Title: Cer 18:0;O4/24:0

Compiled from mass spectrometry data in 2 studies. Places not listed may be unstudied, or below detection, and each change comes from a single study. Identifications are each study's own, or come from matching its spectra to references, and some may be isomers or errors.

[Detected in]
- aortic valve (Homo sapiens) [1 study]
- RCC4 cells (Homo sapiens) [1 study]

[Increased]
- fibrotic vs mildly diseased section [tricuspid aortic valve tissue from female patients with fibro-calcific aortic valve disease]: 5.4-fold (n=6)
- calcific vs mildly diseased section [tricuspid aortic valve tissue from female patients with fibro-calcific aortic valve disease]: 5.8-fold (n=6)
- calcific vs mildly diseased section [tricuspid aortic valve tissue from male patients with fibro-calcific aortic valve disease]: 2.7-fold (n=8)
- calcific vs mildly diseased section [bicuspid aortic valve tissue from female patients with fibro-calcific aortic valve disease]: 8.5-fold (n=4)
- calcific vs mildly diseased section [bicuspid aortic valve tissue from male patients with fibro-calcific aortic valve disease]: 3.6-fold (n=4)